**Fustin**

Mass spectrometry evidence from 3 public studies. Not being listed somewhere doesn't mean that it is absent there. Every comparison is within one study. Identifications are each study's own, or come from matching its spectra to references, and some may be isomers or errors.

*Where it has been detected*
fruit (Eriobotrya japonica)	1 study
fruit (Prunus armeniaca)	1 study

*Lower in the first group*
infested gallery phloem vs adjacent uninfested phloem, in phloem of green ash (Fraxinus pennsylvanica) trees infested by emerald ash borer, sampled in a natural forest: quantified only in Green ash adjacent phloem (n=4)